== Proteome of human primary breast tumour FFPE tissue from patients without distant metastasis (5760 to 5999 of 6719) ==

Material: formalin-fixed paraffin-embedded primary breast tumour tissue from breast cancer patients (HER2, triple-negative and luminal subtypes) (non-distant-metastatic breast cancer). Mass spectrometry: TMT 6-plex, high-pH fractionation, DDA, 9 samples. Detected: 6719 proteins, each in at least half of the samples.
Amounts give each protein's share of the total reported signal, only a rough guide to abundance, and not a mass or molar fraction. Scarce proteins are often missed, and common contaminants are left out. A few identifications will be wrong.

5760. C7orf25 – UPF0415 protein C7orf25 [Q9BPX7]	8.2 ppm
5761. ACTG1 – Actin, cytoplasmic 2 [I3L4N8]	8.2 ppm
5762. ACOX2 – Peroxisomal acyl-coenzyme A oxidase 2 [Q99424]	8.2 ppm
5763. TUSC3 – Dolichyl-diphosphooligosaccharide--protein glycosyltransferase subunit TUSC3 [Q13454]	8.2 ppm, seen in 6 of 9
5764. TMEM30B – Cell cycle control protein 50B [Q3MIR4]	8.2 ppm
5765. TAPT1 – Transmembrane anterior posterior transformation protein 1 homolog [Q6NXT6]	8.1 ppm
5766. UPP1 – Uridine phosphorylase 1 [Q16831]	8.1 ppm
5767. CACUL1 – CDK2-associated and cullin domain-containing protein 1 [Q86Y37]	8.1 ppm
5768. CAMSAP1 – Calmodulin-regulated spectrin-associated protein 1 [Q5T5Y3]	8.1 ppm, seen in 6 of 9
5769. ATP11B – Phospholipid-transporting ATPase IF [Q9Y2G3]	8.1 ppm, seen in 6 of 9
5770. COQ3 – Ubiquinone biosynthesis O-methyltransferase, mitochondrial [Q9NZJ6]	8.1 ppm
5771. MST4 – Serine/threonine-protein kinase MST4 [B4E0Y9]	8.1 ppm
5772. KHDC4 – KH homology domain-containing protein 4 [Q7Z7F0]	8.1 ppm
5773. RAP1GAP – Rap1 GTPase-activating protein 1 [X6R8W7]	8.1 ppm
5774. COIL – Coilin [P38432]	8.1 ppm
5775. RSBN1 – Lysine-specific demethylase 9 [Q5VWQ0]	8.1 ppm
5776. DNAJB4 – DnaJ homolog subfamily B member 4 [Q9UDY4]	8 ppm
5777. CCDC61 – Centrosomal protein CCDC61 [Q9Y6R9]	8 ppm
5778. ADGRA2 – Adhesion G protein-coupled receptor A2 [Q96PE1]	8 ppm, seen in 6 of 9
5779. NOP53 – Ribosome biogenesis protein NOP53 [Q9NZM5]	8 ppm, seen in 6 of 9
5780. DGKZ – Diacylglycerol kinase zeta [Q13574]	8 ppm
5781. MAGI3 – Membrane-associated guanylate kinase, WW and PDZ domain-containing protein 3 [Q5TCQ9]	8 ppm
5782. PLS1 – Plastin-1 [Q14651]	8 ppm
5783. RPE – Ribulose-phosphate 3-epimerase [Q96AT9]	8 ppm
5784. AKTIP – AKT-interacting protein [Q9H8T0]	8 ppm
5785. GAS6 – Growth arrest-specific protein 6 [Q14393]	8 ppm
5786. MTNAP1 – Mitochondrial nucleoid-associated protein 1 [Q9BSJ5]	8 ppm, seen in 6 of 9
5787. TSKU – Tsukushi [Q8WUA8]	8 ppm
5788. LDLRAP1 – Low density lipoprotein receptor adapter protein 1 [Q5SW96]	7.9 ppm
5789. CRTC3 – CREB-regulated transcription coactivator 3 [Q6UUV7]	7.9 ppm
5790. TRIM24 – Transcription intermediary factor 1-alpha [O15164]	7.9 ppm
5791. PSMG3 – Proteasome assembly chaperone 3 [Q9BT73]	7.9 ppm
5792. UTP15 – U3 small nucleolar RNA-associated protein 15 homolog [H0Y8P4]	7.9 ppm
5793. BCL7A – B-cell CLL/lymphoma 7 protein family member A [Q4VC05]	7.9 ppm, seen in 6 of 9
5794. GZMH – Granzyme H [P20718]	7.9 ppm, seen in 6 of 9
5795. CAND2 – Cullin-associated NEDD8-dissociated protein 2 [O75155]	7.9 ppm, seen in 6 of 9
5796. KIF21B – Kinesin-like protein KIF21B [O75037]	7.9 ppm, seen in 6 of 9
5797. UNC13B – Protein unc-13 homolog B [B1AM27]	7.9 ppm
5798. DOHH – Deoxyhypusine hydroxylase [Q9BU89]	7.9 ppm
5799. SNX13 – Sorting nexin-13 [Q9Y5W8]	7.9 ppm
5800. TBC1D22B – TBC1 domain family member 22B [Q9NU19]	7.9 ppm
5801. PEX11G – Peroxisomal membrane protein 11C [Q96HA9]	7.9 ppm
5802. TERF2 – Telomeric repeat-binding factor 2 [Q15554]	7.8 ppm
5803. SARDH – Sarcosine dehydrogenase, mitochondrial [Q9UL12]	7.8 ppm
5804. P2RX4 – P2X purinoceptor 4 [Q99571]	7.8 ppm
5805. PI4K2B – Phosphatidylinositol 4-kinase type 2-beta [Q8TCG2]	7.8 ppm
5806. ERCC3 – General transcription and DNA repair factor IIH helicase/translocase subunit XPB [P19447]	7.8 ppm
5807. RIC8B – Synembryn-B [B7WPL0]	7.8 ppm, seen in 6 of 9
5808. RELL1 – RELT-like protein 1 [Q8IUW5]	7.8 ppm
5809. PACS2 – Phosphofurin acidic cluster sorting protein 2 [Q86VP3]	7.8 ppm
5810. ACTR3B – Actin-related protein 3B [Q9P1U1]	7.8 ppm
5811. UCK1 – Uridine-cytidine kinase 1 [Q9HA47]	7.8 ppm, seen in 6 of 9
5812. HGD – Homogentisate 1,2-dioxygenase [Q93099]	7.8 ppm
5813. LILRB1 – Leukocyte immunoglobulin-like receptor subfamily B member 1 [F6TER3]	7.8 ppm
5814. TMEM30A – Cell cycle control protein 50A [Q9NV96]	7.8 ppm
5815. ENPP3 – Ectonucleotide pyrophosphatase/phosphodiesterase family member 3 [O14638]	7.8 ppm, seen in 6 of 9
5816. ASAP3 – Arf-GAP with SH3 domain, ANK repeat and PH domain-containing protein 3 [Q8TDY4]	7.8 ppm
5817. SLC4A7 – Sodium bicarbonate cotransporter 3 [Q9Y6M7]	7.8 ppm
5818. SNX14 – Sorting nexin-14 [Q9Y5W7]	7.8 ppm
5819. POLR2L – DNA-directed RNA polymerases I, II, and III subunit RPABC5 [P62875]	7.8 ppm
5820. PLXND1 – Plexin-D1 [Q9Y4D7]	7.7 ppm
5821. DICER1 – Endoribonuclease Dicer [Q9UPY3]	7.7 ppm
5822. EED – Polycomb protein EED [O75530]	7.7 ppm
5823. MOCS1 – Molybdenum cofactor biosynthesis protein 1 [Q9NZB8]	7.7 ppm
5824. HAUS5 – HAUS augmin-like complex subunit 5 [O94927]	7.7 ppm
5825. DNASE1L1 – Deoxyribonuclease-1-like 1 [P49184]	7.7 ppm, seen in 6 of 9
5826. UQCC1 – Ubiquinol-cytochrome c reductase complex assembly factor 1 [Q9NVA1]	7.7 ppm
5827. GGACT – Gamma-glutamylaminecyclotransferase [Q9BVM4]	7.7 ppm
5828. PLD4 – Phospholipase D4 [F5H2B5]	7.7 ppm
5829. HMG20B – SWI/SNF-related matrix-associated actin-dependent regulator of chromatin subfamily E member 1-related [Q9P0W2]	7.6 ppm
5830. GZMA – Granzyme A [P12544]	7.6 ppm, seen in 6 of 9
5831. PIGA – Phosphatidylinositol N-acetylglucosaminyltransferase subunit A [P37287]	7.6 ppm
5832. SLC30A5 – Proton-coupled zinc antiporter SLC30A5 [Q8TAD4]	7.6 ppm
5833. TIMM8A – Mitochondrial import inner membrane translocase subunit Tim8 A [O60220]	7.6 ppm
5834. SKAP1 – Src kinase-associated phosphoprotein 1 [Q86WV1]	7.6 ppm
5835. IVNS1ABP – Influenza virus NS1A-binding protein [Q9Y6Y0]	7.6 ppm
5836. MAPKAPK3 – MAP kinase-activated protein kinase 3 [Q16644]	7.6 ppm, seen in 6 of 9
5837. MISP – Mitotic interactor and substrate of PLK1 [Q8IVT2]	7.6 ppm
5838. ATP6V1B1 – V-type proton ATPase subunit B, kidney isoform [P15313]	7.6 ppm
5839. RSAD1 – Radical S-adenosyl methionine domain-containing protein 1, mitochondrial [Q9HA92]	7.6 ppm, seen in 6 of 9
5840. CCDC8 – Coiled-coil domain-containing protein 8 [Q9H0W5]	7.6 ppm
5841. AOX1 – Aldehyde oxidase [Q06278]	7.6 ppm
5842. PCDH7 – Protocadherin-7 [O60245]	7.6 ppm
5843. TTF2 – Transcription termination factor 2 [Q9UNY4]	7.6 ppm
5844. HSPA6 – Heat shock 70 kDa protein 6 [P17066]	7.6 ppm
5845. C1RL – Complement C1r subcomponent-like protein [Q9NZP8]	7.6 ppm, seen in 6 of 9
5846. RCC1L – RCC1-like G exchanging factor-like protein [Q96I51]	7.6 ppm
5847. TPST2 – Protein-tyrosine sulfotransferase 2 [O60704]	7.5 ppm
5848. POLR2G – DNA-directed RNA polymerase II subunit RPB7 [P62487]	7.5 ppm
5849. METTL1 – tRNA (guanine-N(7)-)-methyltransferase [Q9UBP6]	7.5 ppm
5850. MYH4 – Myosin-4 [Q9Y623]	7.5 ppm, seen in 6 of 9
5851. HERC6 – Probable E3 ubiquitin-protein ligase HERC6 [Q8IVU3]	7.5 ppm, seen in 6 of 9
5852. HINT3 – Adenosine 5'-monophosphoramidase HINT3 [Q9NQE9]	7.5 ppm
5853. EMC9 – ER membrane protein complex subunit 9 [Q9Y3B6]	7.5 ppm
5854. B3GNT9 – UDP-GlcNAc:betaGal beta-1,3-N-acetylglucosaminyltransferase 9 [Q6UX72]	7.5 ppm
5855. GLT8D1 – Glycosyltransferase 8 domain-containing protein 1 [Q68CQ7]	7.5 ppm
5856. KCTD10 – BTB/POZ domain-containing adapter for CUL3-mediated RhoA degradation protein 3 [Q9H3F6]	7.4 ppm, seen in 6 of 9
5857. FAM3D – Protein FAM3D [Q96BQ1]	7.4 ppm
5858. HYCC1 – Hyccin [Q9BYI3]	7.4 ppm
5859. MPZ – Myelin protein P0 [P25189]	7.4 ppm
5860. REEP4 – Receptor expression-enhancing protein 4 [Q9H6H4]	7.4 ppm
5861. SYS1 – Protein SYS1 homolog [Q8N2H4]	7.4 ppm
5862. CCDC88A – Girdin [Q3V6T2]	7.4 ppm, seen in 6 of 9
5863. GTF2H4 – General transcription factor IIH subunit 4 [Q92759]	7.4 ppm
5864. METTL9 – Protein-L-histidine N-pros-methyltransferase [Q9H1A3]	7.4 ppm
5865. SSNA1 – Microtubule nucleation factor SSNA1 [O43805]	7.4 ppm, seen in 6 of 9
5866. KRAS – GTPase KRas [P01116]	7.4 ppm, seen in 6 of 9
5867. LIN7A – Protein lin-7 homolog A [O14910]	7.4 ppm, seen in 6 of 9
5868. USP35 – Ubiquitin carboxyl-terminal hydrolase 35 [Q9P2H5]	7.4 ppm, seen in 6 of 9
5869. TUBGCP5 – Gamma-tubulin complex component 5 [A0A087X1Z1]	7.4 ppm
5870. NOL4L – Nucleolar protein 4-like [A0A087X0N3]	7.4 ppm, seen in 6 of 9
5871. COMMD4 – COMM domain-containing protein 4 [Q9H0A8]	7.3 ppm
5872. CDH5 – Cadherin-5 [P33151]	7.3 ppm
5873. HSD11B2 – 11-beta-hydroxysteroid dehydrogenase type 2 [P80365]	7.3 ppm, seen in 6 of 9
5874. UHRF2 – E3 ubiquitin-protein ligase UHRF2 [Q96PU4]	7.3 ppm
5875. KMT2C – Histone-lysine N-methyltransferase 2C [Q8NEZ4]	7.3 ppm, seen in 6 of 9
5876. MYL11 – Myosin regulatory light chain 11 [Q96A32]	7.3 ppm, seen in 6 of 9
5877. IKBKE – Inhibitor of nuclear factor kappa-B kinase subunit epsilon [Q14164]	7.3 ppm, seen in 6 of 9
5878. HSPA1L – Heat shock 70 kDa protein 1-like [P34931]	7.3 ppm
5879. UEVLD – Ubiquitin-conjugating enzyme E2 variant 3 [Q8IX04]	7.3 ppm
5880. EVI5L – EVI5-like protein [Q96CN4]	7.3 ppm, seen in 6 of 9
5881. PIK3CG – Phosphatidylinositol 4,5-bisphosphate 3-kinase catalytic subunit gamma isoform [P48736]	7.3 ppm
5882. PAPLN – Papilin [O95428]	7.3 ppm
5883. MAP2K7 – Dual specificity mitogen-activated protein kinase kinase 7 [O14733]	7.3 ppm, seen in 6 of 9
5884. SLC5A6 – Sodium-dependent multivitamin transporter [Q9Y289]	7.3 ppm
5885. URGCP – Up-regulator of cell proliferation [Q8TCY9]	7.3 ppm
5886. ATG4B – Cysteine protease ATG4B [Q9Y4P1]	7.2 ppm
5887. PGR – Progesterone receptor [P06401]	7.2 ppm
5888. SPAG7 – Sperm-associated antigen 7 [O75391]	7.2 ppm
5889. UTP14A – U3 small nucleolar RNA-associated protein 14 homolog A [Q9BVJ6]	7.2 ppm
5890. CNNM4 – Metal transporter CNNM4 [Q6P4Q7]	7.2 ppm
5891. MBD1 – Methyl-CpG-binding domain protein 1 [Q9UIS9]	7.2 ppm
5892. NISCH – Nischarin [Q9Y2I1]	7.2 ppm
5893. HLA-DOA – HLA class II histocompatibility antigen, DO alpha chain [P06340]	7.2 ppm
5894. RANBP6 – Ran-binding protein 6 [O60518]	7.2 ppm
5895. RNASEH2C – Ribonuclease H2 subunit C [Q8TDP1]	7.2 ppm
5896. CTDSP1 – Carboxy-terminal domain RNA polymerase II polypeptide A small phosphatase 1 [H7C1Z7]	7.2 ppm
5897. BBS2 – BBSome complex member BBS2 [Q9BXC9]	7.2 ppm
5898. LETMD1 – LETM1 domain-containing protein 1 [Q6P1Q0]	7.2 ppm
5899. LILRB2 – Leukocyte immunoglobulin-like receptor subfamily B member 2 [Q8N423]	7.2 ppm, seen in 6 of 9
5900. HLA-F – HLA class I histocompatibility antigen, alpha chain F [P30511]	7.2 ppm
5901. KIDINS220 – Kinase D-interacting substrate of 220 kDa [Q9ULH0]	7.2 ppm, seen in 6 of 9
5902. IFT172 – Intraflagellar transport protein 172 homolog [Q9UG01]	7.2 ppm
5903. SP110 – Sp110 nuclear body protein [Q9HB58]	7.1 ppm
5904. PRPF38A – Pre-mRNA-splicing factor 38A [Q8NAV1]	7.1 ppm
5905. GPAM – Glycerol-3-phosphate acyltransferase 1, mitochondrial [Q9HCL2]	7.1 ppm
5906. FBXW8 – F-box/WD repeat-containing protein 8 [Q8N3Y1]	7.1 ppm
5907. TSEN34 – tRNA-splicing endonuclease subunit Sen34 [E7EQB3]	7.1 ppm
5908. MAP3K1 – Mitogen-activated protein kinase kinase kinase 1 [Q13233]	7.1 ppm
5909. FRG1 – Protein FRG1 [Q14331]	7.1 ppm
5910. VEZT – Vezatin [Q9HBM0]	7.1 ppm, seen in 6 of 9
5911. KLRG2 – Killer cell lectin-like receptor subfamily G member 2 [A4D1S0]	7.1 ppm
5912. UTP18 – U3 small nucleolar RNA-associated protein 18 homolog [Q9Y5J1]	7.1 ppm
5913. PDRG1 – p53 and DNA damage-regulated protein 1 [Q9NUG6]	7.1 ppm
5914. HPF1 – Histone PARylation factor 1 [Q9NWY4]	7.1 ppm
5915. SCD5 – Stearoyl-CoA desaturase 5 [Q86SK9]	7.1 ppm
5916. TNKS – Poly [ADP-ribose] polymerase tankyrase-1 [O95271]	7 ppm, seen in 6 of 9
5917. HMGA2 – High mobility group protein HMGI-C [F5H6H0]	7 ppm
5918. AP4S1 – AP-4 complex subunit sigma-1 [Q9Y587]	7 ppm, seen in 6 of 9
5919. JMJD8 – JmjC domain-containing protein 8 [Q96S16]	7 ppm, seen in 6 of 9
5920. SYNJ1 – Synaptojanin-1 [J3KQV8]	7 ppm, seen in 6 of 9
5921. APIP – Methylthioribulose-1-phosphate dehydratase [Q96GX9]	7 ppm
5922. PABPC4L – Polyadenylate-binding protein 4-like [P0CB38]	7 ppm
5923. TAX1BP1 – Tax1-binding protein 1 [B8ZZD4]	7 ppm
5924. PDZD11 – PDZ domain-containing protein 11 [Q5EBL8]	7 ppm
5925. EDEM2 – ER degradation-enhancing alpha-mannosidase-like protein 2 [Q9BV94]	7 ppm, seen in 6 of 9
5926. CPM – Carboxypeptidase M [P14384]	7 ppm
5927. SDF2 – Stromal cell-derived factor 2 [Q99470]	7 ppm
5928. RBM5 – RNA-binding protein 5 [P52756]	7 ppm
5929. SH2B1 – SH2B adapter protein 1 [Q9NRF2]	7 ppm
5930. DHX37 – Probable ATP-dependent RNA helicase DHX37 [Q8IY37]	7 ppm
5931. DLG5 – Disks large homolog 5 [Q8TDM6]	6.9 ppm, seen in 6 of 9
5932. TFAP2C – Transcription factor AP-2 gamma [Q92754]	6.9 ppm
5933. CPEB4 – Cytoplasmic polyadenylation element-binding protein 4 [Q17RY0]	6.9 ppm, seen in 6 of 9
5934. PLCB4 – 1-phosphatidylinositol 4,5-bisphosphate phosphodiesterase beta-4 [Q15147]	6.9 ppm, seen in 6 of 9
5935. LAMA3 – Laminin subunit alpha-3 [A0A087WV15]	6.9 ppm
5936. TLNRD1 – Talin rod domain-containing protein 1 [Q9H1K6]	6.9 ppm
5937. SEMA3B – Semaphorin-3B [Q13214]	6.9 ppm, seen in 6 of 9
5938. L1RE1 – LINE-1 retrotransposable element ORF1 protein [Q9UN81]	6.9 ppm
5939. ZNF219 – Zinc finger protein 219 [Q9P2Y4]	6.9 ppm, seen in 6 of 9
5940. S100A2 – Protein S100-A2 [P29034]	6.8 ppm, seen in 6 of 9
5941. LIMD1 – LIM domain-containing protein 1 [Q9UGP4]	6.8 ppm
5942. ABCC10 – ATP-binding cassette sub-family C member 10 [Q5T3U5]	6.8 ppm
5943. DDX47 – Probable ATP-dependent RNA helicase DDX47 [Q9H0S4]	6.8 ppm
5944. TFPT – TCF3 fusion partner [P0C1Z6]	6.8 ppm
5945. PTPRA – Receptor-type tyrosine-protein phosphatase alpha [P18433]	6.8 ppm
5946. WIZ – Protein Wiz [M0QXA7]	6.8 ppm
5947. UBE2J2 – Ubiquitin-conjugating enzyme E2 J2 [Q8N2K1]	6.8 ppm
5948. PDE6D – Retinal rod rhodopsin-sensitive cGMP 3',5'-cyclic phosphodiesterase subunit delta [O43924]	6.8 ppm
5949. SLC34A2 – Sodium-dependent phosphate transport protein 2B [O95436]	6.8 ppm, seen in 6 of 9
5950. LRRC41 – Leucine-rich repeat-containing protein 41 [Q15345]	6.8 ppm
5951. ITPKC – Inositol-trisphosphate 3-kinase C [Q96DU7]	6.8 ppm
5952. GRHL2 – Grainyhead-like protein 2 homolog [Q6ISB3]	6.8 ppm
5953. GCC2 – GRIP and coiled-coil domain-containing protein 2 [Q8IWJ2]	6.8 ppm
5954. SLC50A1 – Sugar transporter SWEET1 [Q9BRV3]	6.8 ppm
5955. CDH11 – Cadherin-11 [P55287]	6.8 ppm
5956. FNBP4 – Formin-binding protein 4 [Q8N3X1]	6.8 ppm
5957. SQLE – Squalene monooxygenase [Q14534]	6.8 ppm
5958. BRD3 – Bromodomain-containing protein 3 [Q15059]	6.8 ppm
5959. ITPK1 – Inositol-tetrakisphosphate 1-kinase [Q13572]	6.8 ppm
5960. ZFYVE1 – Zinc finger FYVE domain-containing protein 1 [G3V5N8]	6.8 ppm
5961. C10orf11 – Leucine-rich repeat-containing protein C10orf11 [A0A087WWI0]	6.7 ppm
5962. PABPC1L – Polyadenylate-binding protein 1-like [Q4VXU2]	6.7 ppm
5963. SHROOM3 – Protein Shroom3 [Q8TF72]	6.7 ppm, seen in 6 of 9
5964. MYL6B – Myosin light chain 6B [P14649]	6.7 ppm, seen in 6 of 9
5965. CHML – Rab proteins geranylgeranyltransferase component A 2 [P26374]	6.7 ppm, seen in 6 of 9
5966. POLR1D – DNA-directed RNA polymerases I and III subunit RPAC2 [Q9Y2S0]	6.7 ppm, seen in 6 of 9
5967. HLA-H – Putative HLA class I histocompatibility antigen, alpha chain H [P01893]	6.7 ppm
5968. CTTNBP2NL – CTTNBP2 N-terminal-like protein [Q9P2B4]	6.7 ppm
5969. FBXO21 – F-box only protein 21 [O94952]	6.7 ppm
5970. PTAR1 – Protein prenyltransferase alpha subunit repeat-containing protein 1 [Q7Z6K3]	6.7 ppm
5971. CKMT2 – Creatine kinase S-type, mitochondrial [P17540]	6.7 ppm
5972. SYTL4 – Synaptotagmin-like protein 4 [Q96C24]	6.6 ppm
5973. IGKC – Ig kappa chain C region [A0A087WYL9]	6.6 ppm
5974. WNK2 – Serine/threonine-protein kinase WNK2 [Q9Y3S1]	6.6 ppm
5975. CYB5R4 – Cytochrome b5 reductase 4 [Q7L1T6]	6.6 ppm
5976. C15orf40 – UPF0235 protein C15orf40 [Q8WUR7]	6.6 ppm
5977. TASOR – Protein TASOR [Q9UK61]	6.6 ppm
5978. GNPDA2 – Glucosamine-6-phosphate deaminase 2 [Q8TDQ7]	6.6 ppm
5979. GAMT – Guanidinoacetate N-methyltransferase [Q14353]	6.6 ppm
5980. ACP3 – Prostatic acid phosphatase [P15309]	6.6 ppm, seen in 6 of 9
5981. DUS1L – tRNA-dihydrouridine(16/17) synthase [NAD(P)(+)]-like [Q6P1R4]	6.6 ppm, seen in 6 of 9
5982. ETV6 – Transcription factor ETV6 [P41212]	6.6 ppm, seen in 6 of 9
5983. OSBP2 – Oxysterol-binding protein 2 [Q969R2]	6.6 ppm, seen in 6 of 9
5984. MBLAC2 – Acyl-coenzyme A thioesterase MBLAC2 [Q68D91]	6.6 ppm
5985. PPP2R2D – Serine/threonine-protein phosphatase 2A 55 kDa regulatory subunit B delta isoform [Q66LE6]	6.6 ppm
5986. MAP4K3 – Mitogen-activated protein kinase kinase kinase kinase 3 [Q8IVH8]	6.5 ppm, seen in 6 of 9
5987. GRAP2 – GRB2-related adapter protein 2 [O75791]	6.5 ppm
5988. ERBB3 – Receptor tyrosine-protein kinase erbB-3 [P21860]	6.5 ppm
5989. INTS9 – Integrator complex subunit 9 [Q9NV88]	6.5 ppm
5990. MAP3K5 – Mitogen-activated protein kinase kinase kinase 5 [Q99683]	6.5 ppm
5991. DNAJC21 – DnaJ homolog subfamily C member 21 [Q5F1R6]	6.5 ppm
5992. TDRD7 – Tudor domain-containing protein 7 [Q8NHU6]	6.5 ppm
5993. DPEP1 – Dipeptidase 1 [P16444]	6.5 ppm, seen in 6 of 9
5994. PPP2R5C – Serine/threonine-protein phosphatase 2A 56 kDa regulatory subunit gamma isoform [Q13362]	6.5 ppm
5995. ATRX – Transcriptional regulator ATRX [P46100]	6.5 ppm
5996. GGT6 – Gamma-glutamyltransferase 6 light chain [J3KPJ0]	6.4 ppm
5997. TONSL – Tonsoku-like protein [Q96HA7]	6.4 ppm
5998. CD81 – Tetraspanin [A6NMH8]	6.4 ppm
5999. INPP1 – Inositol polyphosphate 1-phosphatase [P49441]	6.4 ppm